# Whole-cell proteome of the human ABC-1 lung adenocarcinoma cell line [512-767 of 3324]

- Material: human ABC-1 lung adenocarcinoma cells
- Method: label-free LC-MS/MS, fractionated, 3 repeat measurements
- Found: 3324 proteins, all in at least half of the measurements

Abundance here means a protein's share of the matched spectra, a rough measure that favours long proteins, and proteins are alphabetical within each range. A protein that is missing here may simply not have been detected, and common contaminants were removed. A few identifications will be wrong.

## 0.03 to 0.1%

| Symbol | Name |
| --- | --- |
| ABCD3 | ATP-binding cassette sub-family D member 3 |
| ABHD11 | sn-1-specific diacylglycerol lipase ABHD11 |
| ACADVL | Very long-chain specific acyl-CoA dehydrogenase, mitochondrial |
| ACTR2 | Actin-related protein 2 |
| ACTR3 | Actin-related protein 3 |
| AGPS | Alkyldihydroxyacetonephosphate synthase, peroxisomal |
| AIFM1 | Apoptosis-inducing factor 1, mitochondrial |
| AIMP1 | Aminoacyl tRNA synthase complex-interacting multifunctional protein 1 |
| ALYREF | THO complex subunit 4 |
| API5 | Apoptosis inhibitor 5 |
| APRT | Adenine phosphoribosyltransferase |
| ARF6 | ADP-ribosylation factor 6 |
| ARL6IP5 | PRA1 family protein 3 |
| ARPC4 | Actin-related protein 2/3 complex subunit 4 |
| ASPH | Aspartyl/asparaginyl beta-hydroxylase |
| ATAD3A | ATPase family AAA domain-containing protein 3A |
| ATP5F1C | ATP synthase F(1) complex subunit gamma, mitochondrial |
| ATP6V1A | V-type proton ATPase catalytic subunit A |
| BAIAP2 | BAR/IMD domain-containing adapter protein 2 |
| BAIAP2L1 | BAR/IMD domain-containing adapter protein 2-like 1 |
| BSG | Basigin |
| CAND1 | Cullin-associated NEDD8-dissociated protein 1 |
| CARS1 | Cysteine--tRNA ligase, cytoplasmic |
| CAT | Catalase |
| CBX1 | Chromobox protein homolog 1 |
| CEACAM6 | Cell adhesion molecule CEACAM6 |
| CHMP2A | Charged multivesicular body protein 2a |
| CNN2 | Calponin-2 |
| CORO1B | Coronin-1B |
| CRYBG1 | Beta/gamma crystallin domain-containing protein 1 |
| CSDE1 | Cold shock domain-containing protein E1 |
| CSRP1 | Cysteine and glycine-rich protein 1 |
| CTNNB1 | Catenin beta-1 |
| CTPS1 | CTP synthase 1 |
| DAD1 | Dolichyl-diphosphooligosaccharide--protein glycosyltransferase subunit DAD1 |
| DCTN1 | Dynactin subunit 1 |
| DCXR | L-xylulose reductase |
| DDX18 | ATP-dependent RNA helicase DDX18 |
| DDX6 | Probable ATP-dependent RNA helicase DDX6 |
| DHCR24 | Delta(24)-sterol reductase |
| DHRS2 | Dehydrogenase/reductase SDR family member 2, mitochondrial |
| DHRS7 | Dehydrogenase/reductase SDR family member 7 |
| DHRS9 | Dehydrogenase/reductase SDR family member 9 |
| DNAJC9 | DnaJ homolog subfamily C member 9 |
| DNM1L | Dynamin-1-like protein |
| DNM2 | Dynamin-2 |
| DPYSL3 | Dihydropyrimidinase-related protein 3 |
| EBP | 3-beta-hydroxysteroid-Delta(8),Delta(7)-isomerase |
| ECHS1 | Enoyl-CoA hydratase, mitochondrial |
| ECI1 | Enoyl-CoA delta isomerase 1, mitochondrial |
| EIF2AK2 | Interferon-induced, double-stranded RNA-activated protein kinase |
| EIF2S2 | Eukaryotic translation initiation factor 2 subunit 2 |
| EIF3B | Eukaryotic translation initiation factor 3 subunit B |
| EIF4G2 | Eukaryotic translation initiation factor 4 gamma 2 |
| EMD | Emerin |
| ENAH | Protein enabled homolog |
| EPB41L1 | Band 4.1-like protein 1 |
| ESYT2 | Extended synaptotagmin-2 |
| FAM120A | Constitutive coactivator of PPAR-gamma-like protein 1 |
| FAM83H | Protein FAM83H |
| FARSA | Phenylalanine--tRNA ligase alpha subunit |
| FARSB | Phenylalanine--tRNA ligase beta subunit |
| FKBP4 | Peptidyl-prolyl cis-trans isomerase FKBP4 |
| FSCN1 | Fascin |
| FUS | RNA-binding protein FUS |
| GALE | UDP-glucose 4-epimerase |
| GCC2 | GRIP and coiled-coil domain-containing protein 2 |
| GDI1 | Rab GDP dissociation inhibitor alpha |
| GGCT | Gamma-glutamylcyclotransferase |
| GMPS | GMP synthase [glutamine-hydrolyzing] |
| GNAS | Guanine nucleotide-binding protein G(s) subunit alpha isoforms short |
| GNB2 | Guanine nucleotide-binding protein G(I)/G(S)/G(T) subunit beta-2 |
| GOLM1 | Golgi membrane protein 1 |
| GOT2 | Aspartate aminotransferase, mitochondrial |
| GPX1 | Glutathione peroxidase 1 |
| GSTK1 | Glutathione S-transferase kappa 1 |
| GSTO1 | Glutathione S-transferase omega-1 |
| HADHB | Trifunctional enzyme subunit beta, mitochondrial |
| HLA-B | HLA class I histocompatibility antigen, B alpha chain |
| HNRNPR | Heterogeneous nuclear ribonucleoprotein R |
| HOOK1 | Protein Hook homolog 1 |
| HSPA2 | Heat shock-related 70 kDa protein 2 |
| HSPH1 | Heat shock protein 105 kDa |
| IGF2R | Cation-independent mannose-6-phosphate receptor |
| IMPDH2 | Inosine-5'-monophosphate dehydrogenase 2 |
| IPO5 | Importin-5 |
| IPO7 | Importin-7 |
| IRF2BPL | Probable E3 ubiquitin-protein ligase IRF2BPL |
| ITGB4 | Integrin beta-4 |
| KHDRBS1 | KH domain-containing, RNA-binding, signal transduction-associated protein 1 |
| KPNA2 | Importin subunit alpha-1 |
| LAMP1 | Lysosome-associated membrane glycoprotein 1 |
| LAP3 | Cytosol aminopeptidase |
| LONP1 | Lon protease homolog, mitochondrial |
| LPP | Lipoma-preferred partner |
| LRRC59 | Leucine-rich repeat-containing protein 59 |
| MAPK3 | Mitogen-activated protein kinase 3 |
| MARCKS | Myristoylated alanine-rich C-kinase substrate |
| MARS1 | Methionine--tRNA ligase, cytoplasmic |
| MAVS | Mitochondrial antiviral-signaling protein |
| MCM2 | DNA replication licensing factor MCM2 |
| MDC1 | Mediator of DNA damage checkpoint protein 1 |
| MKI67 | Proliferation marker protein Ki-67 |
| MLEC | Malectin |
| MLPH | Melanophilin |
| MMUT | Methylmalonyl-CoA mutase, mitochondrial |
| MRE11 | Double-strand break repair protein MRE11 |
| MT-CO2 | Cytochrome c oxidase subunit 2 |
| MTCH2 | Mitochondrial carrier homolog 2 |
| MYL6 | Myosin light polypeptide 6 |
| MYO1B | Unconventional myosin-Ib |
| NAA10 | N-alpha-acetyltransferase 10 |
| NAPA | Alpha-soluble NSF attachment protein |
| NDUFB10 | NADH dehydrogenase [ubiquinone] 1 beta subcomplex subunit 10 |
| NME1 | Nucleoside diphosphate kinase A |
| NME2 | Nucleoside diphosphate kinase B |
| NSUN2 | RNA cytosine C(5)-methyltransferase NSUN2 |
| NT5E | 5'-nucleotidase |
| OGDH | 2-oxoglutarate dehydrogenase complex component E1 |
| OLA1 | Obg-like ATPase 1 |
| OPA1 | Dynamin-like GTPase OPA1, mitochondrial |
| PAFAH1B2 | Platelet-activating factor acetylhydrolase IB subunit alpha2 |
| PAK2 | Serine/threonine-protein kinase PAK 2 |
| PCBP1 | Poly(rC)-binding protein 1 |
| PCMT1 | Protein-L-isoaspartate(D-aspartate) O-methyltransferase |
| PCNP | PEST proteolytic signal-containing nuclear protein |
| PDAP1 | 28 kDa heat- and acid-stable phosphoprotein |
| PDHB | Pyruvate dehydrogenase E1 component subunit beta, mitochondrial |
| PDXK | Pyridoxal kinase |
| PGD | 6-phosphogluconate dehydrogenase, decarboxylating |
| PGLS | 6-phosphogluconolactonase |
| PGP | Glycerol-3-phosphate phosphatase |
| PGRMC2 | Membrane-associated progesterone receptor component 2 |
| PHGDH | D-3-phosphoglycerate dehydrogenase |
| PLS1 | Plastin-1 |
| PLXNB2 | Plexin-B2 |
| PMM2 | Phosphomannomutase 2 |
| POR | NADPH--cytochrome P450 reductase |
| PPME1 | Protein phosphatase methylesterase 1 |
| PPP1R7 | Protein phosphatase 1 regulatory subunit 7 |
| PRDX4 | Peroxiredoxin-4 |
| PRPF3 | U4/U6 small nuclear ribonucleoprotein Prp3 |
| PRPS1 | Ribose-phosphate pyrophosphokinase 1 |
| PSMA2 | Proteasome subunit alpha type-2 |
| PSMA4 | Proteasome subunit alpha type-4 |
| PSMA5 | Proteasome subunit alpha type-5 |
| PSMB1 | Proteasome subunit beta type-1 |
| PSMB4 | Proteasome subunit beta type-4 |
| PSMB5 | Proteasome subunit beta type-5 |
| PSMB7 | Proteasome subunit beta type-7 |
| PSMD11 | 26S proteasome non-ATPase regulatory subunit 11 |
| PSMD12 | 26S proteasome non-ATPase regulatory subunit 12 |
| PSMD4 | 26S proteasome non-ATPase regulatory subunit 4 |
| PSMD9 | 26S proteasome non-ATPase regulatory subunit 9 |
| PTMA | Prothymosin alpha |
| PTPN12 | Tyrosine-protein phosphatase non-receptor type 12 |
| PUS7 | Pseudouridylate synthase 7 homolog |
| PYGL | Glycogen phosphorylase, liver form |
| RAB10 | Ras-related protein Rab-10 |
| RAB11FIP1 | Rab11 family-interacting protein 1 |
| RAB21 | Ras-related protein Rab-21 |
| RAC1 | Ras-related C3 botulinum toxin substrate 1 |
| RAI14 | Ankycorbin |
| RANBP2 | E3 SUMO-protein ligase RanBP2 |
| RANBP3 | Ran-binding protein 3 |
| RANGAP1 | Ran GTPase-activating protein 1 |
| RAP1B | Ras-related protein Rap-1b |
| RAPH1 | Ras-associated and pleckstrin homology domains-containing protein 1 |
| RBBP4 | Histone-binding protein RBBP4 |
| RPL10A | Large ribosomal subunit protein uL1 |
| RPL12 | Large ribosomal subunit protein uL11 |
| RPL18 | Large ribosomal subunit protein eL18 |
| RPL24 | Large ribosomal subunit protein eL24 |
| RPL9 | Large ribosomal subunit protein uL6 |
| RPS10 | Small ribosomal subunit protein eS10 |
| RPS5 | Small ribosomal subunit protein uS7 |
| RSF1 | Remodeling and spacing factor 1 |
| RUVBL2 | RuvB-like 2 |
| S100A11 | Protein S100-A11 |
| S100A6 | Protein S100-A6 |
| SARS1 | Serine--tRNA ligase, cytoplasmic |
| SBDS | Ribosome maturation protein SBDS |
| SCP2 | Sterol carrier protein 2 |
| SCRN1 | Secernin-1 |
| SEC23A | Protein transport protein Sec23A |
| SEPTIN11 | Septin-11 |
| SEPTIN2 | Septin-2 |
| SERPINB1 | Leukocyte elastase inhibitor |
| SF3A3 | Splicing factor 3A subunit 3 |
| SHMT2 | Serine hydroxymethyltransferase, mitochondrial |
| SLC16A3 | Monocarboxylate transporter 4 |
| SLC25A11 | Mitochondrial 2-oxoglutarate/malate carrier protein |
| SLC25A13 | Electrogenic aspartate/glutamate antiporter SLC25A13, mitochondrial |
| SLC25A6 | ADP/ATP translocase 3 |
| SNRPA | U1 small nuclear ribonucleoprotein A |
| SRSF3 | Serine/arginine-rich splicing factor 3 |
| SSB | Lupus La protein |
| ST13 | Hsc70-interacting protein |
| STIM1 | Stromal interaction molecule 1 |
| STRAP | Serine-threonine kinase receptor-associated protein |
| STT3A | Dolichyl-diphosphooligosaccharide--protein glycosyltransferase subunit STT3A |
| STUB1 | E3 ubiquitin-protein ligase CHIP |
| SUCLG1 | Succinate--CoA ligase [ADP/GDP-forming] subunit alpha, mitochondrial |
| SUMO3 | Small ubiquitin-related modifier 3 |
| TCEA1 | Transcription elongation factor A protein 1 |
| TGM2 | Protein-glutamine gamma-glutamyltransferase 2 |
| TMEM109 | Voltage-gated monoatomic cation channel TMEM109 |
| TMOD3 | Tropomodulin-3 |
| TMPO | Lamina-associated polypeptide 2, isoform alpha |
| TOR1AIP1 | Torsin-1A-interacting protein 1 |
| TP53I11 | Tumor protein p53-inducible protein 11 |
| TPD52 | Tumor protein D52 |
| TRIP11 | Thyroid receptor-interacting protein 11 |
| TSNAX | Translin-associated protein X |
| TXN | Thioredoxin |
| TXNDC17 | Thioredoxin domain-containing protein 17 |
| TXNRD1 | Thioredoxin reductase 1, cytoplasmic |
| UBQLN1 | Ubiquilin-1 |
| UFL1 | E3 UFM1-protein ligase 1 |
| USP14 | Ubiquitin carboxyl-terminal hydrolase 14 |
| USP5 | Ubiquitin carboxyl-terminal hydrolase 5 |
| USP9X | Ubiquitin carboxyl-terminal hydrolase 9X |
| VAT1 | Synaptic vesicle membrane protein VAT-1 homolog |
| VBP1 | Prefoldin subunit 3 |
| WARS1 | Tryptophan--tRNA ligase, cytoplasmic |
| WBP11 | WW domain-binding protein 11 |
| YBX1 | Y-box-binding protein 1 |
| YWHAH | 14-3-3 protein eta |
| ZMPSTE24 | CAAX prenyl protease 1 homolog |

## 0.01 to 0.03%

| Symbol | Protein name |
| --- | --- |
| CCDC47 | PAT complex subunit CCDC47 |
| CDV3 | Protein CDV3 homolog |
| CTSS | Cathepsin S |
| DDX21 | Nucleolar RNA helicase 2 |
| EIF6 | Eukaryotic translation initiation factor 6 |
| FBL | rRNA 2'-O-methyltransferase fibrillarin |
| GSPT1 | Eukaryotic peptide chain release factor GTP-binding subunit ERF3A |
| HMGA1 | High mobility group protein HMG-I/HMG-Y |
| KCTD12 | BTB/POZ domain-containing protein KCTD12 |
| MIA3 | Transport and Golgi organization protein 1 homolog |
| NUDC | Nuclear migration protein nudC |
| PAFAH1B3 | Platelet-activating factor acetylhydrolase IB subunit alpha1 |
| PICALM | Phosphatidylinositol-binding clathrin assembly protein |
| PLOD3 | Multifunctional procollagen lysine hydroxylase and glycosyltransferase LH3 |
| PREP | Prolyl endopeptidase |
| PRPF6 | Pre-mRNA-processing factor 6 |
| PSMB3 | Proteasome subunit beta type-3 |
| PSMC5 | 26S proteasome regulatory subunit 8 |
| RPL23A | Large ribosomal subunit protein uL23 |
| RTRAF | RNA transcription, translation and transport factor protein |
| SNAP23 | Synaptosomal-associated protein 23 |
| SRPRB | Signal recognition particle receptor subunit beta |
| STAU1 | Double-stranded RNA-binding protein Staufen homolog 1 |
| SUGT1 | Protein SGT1 homolog |
| TMEM165 | Putative divalent cation/proton antiporter TMEM165 |
| TOMM22 | Mitochondrial import receptor subunit TOM22 homolog |
| UPF1 | Regulator of nonsense transcripts 1 |